**Mus musculus Igkv12-41, Immunoglobulin kappa chain variable 12-41**

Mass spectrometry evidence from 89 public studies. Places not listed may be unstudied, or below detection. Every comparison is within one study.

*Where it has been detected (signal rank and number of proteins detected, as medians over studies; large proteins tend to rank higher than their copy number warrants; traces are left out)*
- ascites  no. 100 of 1500 (2 studies, 81 to 120)
- blood serum  no. 150 of 600 (4 studies, 140 to 190)
- blood plasma  no. 140 of 450 (16 studies, middle half 120 to 160)
- bronchoalveolar lavage fluid  no. 350 of 1900 (2 studies, 57 to 650)
- peritoneal fluid  no. 110 of 160 (1 study)
- blood plasma (Mus musculus with Candida albicans)  no. 190 of 450 (1 study)
- cerebrospinal fluid  no. 470 of 1800 (5 studies, 290 to 720)
- urine  no. 400 of 1300 (2 studies, 140 to 660)
- ovary  no. 970 of 5900 (1 study)
- cecal contents (microbial community with Mus musculus)  no. 680 of 1800 (1 study)
- intestinal crypts  no. 1400 of 4100 (1 study)
- colonic mucus  no. 860 of 1500 (1 study)
- subcutaneous adipose tissue  no. 1900 of 6200 (2 studies)
- visceral adipose tissue  no. 2000 of 6400 (2 studies, 1800 to 2100)
- forepaw  no. 1100 of 1800 (1 study)
- bloodstream-form parasites (Trypanosoma brucei brucei with Mus musculus)  no. 1900 of 5300 (1 study)
- colon  no. 2200 of 5700 (4 studies, 2000 to 2400)
- epididymal white adipose tissue  no. 2200 of 4800 (3 studies, 1000 to 2800)
- sciatic nerve  no. 2400 of 5800 (2 studies, 2400 to 2500)
- B cells  no. 2600 of 6000 (1 study)
- saliva  no. 1700 of 2700 (1 study)
- rectus femoris muscle  no. 1800 of 2700 (1 study)
- subcutaneous white adipose tissue  no. 3000 of 6900 (2 studies, 2700 to 3200)
- liver  no. 2900 of 6400 (13 studies, middle half 2000 to 4600)
- kidney glomerulus  no. 3700 of 8800 (1 study)
- back skin  no. 2400 of 3600 (1 study)
- left ventricle  no. 2900 of 5100 (2 studies, 2400 to 3400)
- brown adipose tissue  no. 3200 of 6100 (3 studies, 3000 to 3700)
- kidney  no. 3400 of 6700 (4 studies, 880 to 4000)
- spleen  no. 3800 of 8300 (3 studies, 1600 to 5200)
- lung  no. 3700 of 7100 (4 studies, 2400 to 4000)
- small intestine  no. 3700 of 6900 (1 study)
- colon epithelial cells  no. 4100 of 6800 (1 study)
- spleen B cells  no. 3600 of 5300 (1 study)
- intestine  no. 4900 of 8000 (1 study)
- stomach  no. 5100 of 7700 (1 study)
- testis  no. 5700 of 8400 (1 study)

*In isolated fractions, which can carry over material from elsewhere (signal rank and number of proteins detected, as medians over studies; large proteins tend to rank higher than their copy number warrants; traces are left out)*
- blood plasma, extracellular vesicles  no. 240 of 1700 (2 studies, 95 to 380)

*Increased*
- 12 days after Trypanosoma brucei brucei infection vs before infection, in control Black mice, in blood plasma of C57BL/6 (Black) mice: 9.8x (n=3)
- 12 days after Trypanosoma brucei brucei infection vs before infection, in haptoglobin-knockout mice, in blood plasma of haptoglobin-knockout mice: 15x (n=3)
- malaria-associated ARDS at 9 days post-infection vs uninfected control, in serum of adult male DBA/2 mice: 5.6x (n=4)
- malaria-associated ARDS at 9 days post-infection vs uninfected control, in DTT/ACN-treated serum of adult male DBA/2 mice: 4.3x (n=4)
- malaria-associated ARDS at 7 days post-infection vs uninfected control, in TCA/acetone-precipitated serum of adult male DBA/2 mice: 2.1x (n=4)
- malaria-associated ARDS at 9 days post-infection vs uninfected control, in TCA/acetone-precipitated serum of adult male DBA/2 mice: 6.5x (n=4)
- RDEB vs wild type, 10 weeks old, in forepaws of mice: 4.3x (n=3)
- nephrin immunization vs PBS control, in isolated glomeruli from kidneys of mice: 2.1x (n=6)
- anti-THSD7A IgG vs control IgG, in wild-type mice, in isolated glomeruli of mice: 2.4x (n=7)
- C26 tumour-bearing cachexia vs PBS control, both vehicle-treated, in liver of adult male CD2F1 mice: quantified only in cachexia vehicle (n=4)
- bleomycin (21 days) vs PBS, in wild type, in lung of adult C57BL/6J mice: 1.6x (n=3)
- cerulein-induced acute pancreatitis vs sham, in pancreas of mice: 2.1x (n=6)
- imiquimod with vehicle gel vs vehicle gel only, in back skin of adult mice: 4.5x (n=6)
- proximal tubule megalin deletion vs Cre-negative control, before cardiac arrest and CPR, in 24 h urine collections from adult LRP2(fl/fl);apoE-Cre mice: 6.4x (n=2)

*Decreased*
- anti-IgM (40 h) vs naive, in B cells purified from lymph nodes of adult C57BL/6 mice: 1.5x (n=3)
- anti-IgM + anti-CD40 (40 h) vs naive, in B cells purified from lymph nodes of adult C57BL/6 mice: 1.8x (n=3)
- anti-IgM + anti-CD40 + IL-4 (40 h) vs naive, in B cells purified from lymph nodes of adult C57BL/6 mice: 2.3x (n=3)
- anti-IgM + IL-4 (40 h) vs naive, in B cells purified from lymph nodes of adult C57BL/6 mice: 2.2x (n=3)
- rapamycin vs control, in blood plasma of UM-HET3 mice: 2x (n=26)
- 5 days after Trypanosoma brucei brucei infection vs before infection, in control Black mice, in blood plasma of C57BL/6 (Black) mice: 3.1x (n=4)
- wild-type C. rodentium-attached cells (6 dpi) vs uninfected, in EpCAM+ colonic epithelial cells sorted from distal colon of C57BL/6 mice: 1.4x (n=3)
- Alpk3 W1538X mutant (control AAV9) vs wild type, in hearts of adult C57BL/6J mice: 1.6x (n=5)
- wild-type Citrobacter rodentium infection vs uninfected, in intestinal epithelial cells isolated from the colon of mice: 1.3x (n=2)
- CGI-58 ASO vs control ASO, both on CDAHFD, in liver of mice fed a choline-deficient, L-amino acid-defined, high-fat diet: 2.2x (n=6)
- Adh5 knockout vs wild type, both bleomycin-treated, in lung of adult C57BL/6J mice: 1.3x (n=3)
- 24 h 2D culture of primary hepatocytes vs whole liver, in primary hepatocytes isolated from liver of adult male C57BL/6NTac mice and 2D-cultured vs liver of adult male C57BL/6NTac mice: quantified only in Liver (n=8)